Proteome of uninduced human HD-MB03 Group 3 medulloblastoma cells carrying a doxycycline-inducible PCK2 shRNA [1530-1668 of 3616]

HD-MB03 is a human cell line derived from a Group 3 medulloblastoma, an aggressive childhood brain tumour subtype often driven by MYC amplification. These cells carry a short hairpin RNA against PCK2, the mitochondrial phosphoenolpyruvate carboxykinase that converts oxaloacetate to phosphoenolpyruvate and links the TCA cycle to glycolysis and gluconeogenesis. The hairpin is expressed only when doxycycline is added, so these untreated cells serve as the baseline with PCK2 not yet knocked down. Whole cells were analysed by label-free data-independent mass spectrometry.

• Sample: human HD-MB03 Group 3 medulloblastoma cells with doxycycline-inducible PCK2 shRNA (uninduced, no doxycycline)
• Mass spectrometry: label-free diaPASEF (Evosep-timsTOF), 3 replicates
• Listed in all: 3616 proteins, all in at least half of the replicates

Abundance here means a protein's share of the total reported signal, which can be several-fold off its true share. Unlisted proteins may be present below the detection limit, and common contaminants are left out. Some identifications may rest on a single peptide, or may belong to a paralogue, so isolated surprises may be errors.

GIGYF2: 120 ppm; SEC61A1: 120 ppm; LAS1L: 120 ppm; MTA1: 120 ppm; ESF1: 120 ppm; AQR: 120 ppm; WDR46: 120 ppm; EIF2B1: 120 ppm; TUBG1: 120 ppm; PLP2: 120 ppm; RTCB: 120 ppm.
REXO4: 120 ppm; ZNF44: 120 ppm, detected in 2 of 3; ZC3H15: 120 ppm; DHODH: 120 ppm; GPS1: 120 ppm; THSD7B: 120 ppm, detected in 2 of 3; AASS: 120 ppm; SNRPB2: 120 ppm; TPD52: 120 ppm; SMNDC1: 120 ppm; DHCR24: 120 ppm.
PIH1D1: 120 ppm; SCAMP3: 120 ppm; MRPL11: 120 ppm; PDHX: 120 ppm; CASK: 120 ppm; PES1: 120 ppm; MANF: 120 ppm; TRIM65: 120 ppm; APOO: 120 ppm; CLASP2: 120 ppm; NUP153: 120 ppm.
FAM162A: 120 ppm; MSTO1: 120 ppm; NDUFB7: 120 ppm; DDX56: 120 ppm; PGRMC2: 120 ppm; SART1: 120 ppm; UGGT1: 120 ppm; TNPO3: 120 ppm; NAP1L1: 120 ppm; OGT: 120 ppm; SMARCD1: 120 ppm.
OXA1L: 120 ppm; ACTN3: 120 ppm, detected in 2 of 3; MTX1: 120 ppm; MTR: 120 ppm; CORO1B: 120 ppm; ATP5MK: 120 ppm; ERGIC3: 120 ppm; CD2AP: 120 ppm; ZFR: 120 ppm; NUFIP2: 120 ppm; RECQL: 120 ppm.
ATP5F1C: 120 ppm; CAT: 120 ppm; NUP50: 120 ppm; MPZL1: 120 ppm; SMARCA1: 120 ppm; ATP1B1: 120 ppm; PREP: 120 ppm; NHLRC2: 120 ppm; NUP107: 120 ppm; EHD1: 120 ppm; GATAD2A: 120 ppm.
PHYHD1: 120 ppm; CUX1: 120 ppm; PTRHD1: 120 ppm; TOP2B: 120 ppm; MRPL9: 120 ppm; URB2: 120 ppm; ZFP91: 120 ppm; RNMT: 120 ppm; UBAC1: 120 ppm, detected in 2 of 3; CAPN1: 120 ppm; RDX: 120 ppm.
TJP1: 120 ppm; DCTN1: 120 ppm; PRKRA: 120 ppm; ADSL: 120 ppm, detected in 2 of 3; FN1: 120 ppm; CUL1: 120 ppm; CHORDC1: 120 ppm; DPM1: 120 ppm; CWF19L1: 120 ppm; PAPOLA: 120 ppm; AIFM1: 120 ppm.
COPS2: 120 ppm; MORF4L2: 120 ppm; NKRF: 110 ppm; MLLT1: 110 ppm, detected in 2 of 3; DIAPH1: 110 ppm; RPS23: 110 ppm; PSMF1: 110 ppm; ANXA4: 110 ppm; LTV1: 110 ppm; EPB41: 110 ppm; SKIC8: 110 ppm.
TRMT6: 110 ppm; CRYZ: 110 ppm; SLTM: 110 ppm; AKAP12: 110 ppm; TRAF2: 110 ppm, detected in 2 of 3; DTYMK: 110 ppm; SLC25A4: 110 ppm; GOT1: 110 ppm; NUDT21: 110 ppm; MRPL4: 110 ppm; METTL3: 110 ppm.
EIF2AK2: 110 ppm; CUL2: 110 ppm; MRPL19: 110 ppm, detected in 2 of 3; DCK: 110 ppm; RAD21: 110 ppm; GYS1: 110 ppm; ECHS1: 110 ppm; WNK1: 110 ppm; UFL1: 110 ppm; PSMB3: 110 ppm; NCAPH: 110 ppm.
ARHGEF1: 110 ppm; MAP2K3: 110 ppm; PPHLN1: 110 ppm; LRRC40: 110 ppm; MAGED2: 110 ppm; GTPBP6: 110 ppm; THOC5: 110 ppm; HP1BP3: 110 ppm; PLAA: 110 ppm; TNKS1BP1: 110 ppm; PRPF3: 110 ppm.
RFC3: 110 ppm; ARID3B: 110 ppm; SEC23IP: 110 ppm; TDP2: 110 ppm, detected in 2 of 3; SUN2: 110 ppm; MRPL41: 110 ppm; IMPA1: 110 ppm.